Neurospora crassa NCU01930, U6 snRNP-associated protein Lsm7

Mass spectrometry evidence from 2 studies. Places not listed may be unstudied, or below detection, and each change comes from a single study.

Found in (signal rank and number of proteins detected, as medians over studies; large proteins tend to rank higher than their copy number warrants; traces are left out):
mycelium [rank 2200 of 3600 (1 study)]
conidia [rank 2300 of 3600 (1 study)]
cultured cells [rank 2400 of 3600 (1 study)]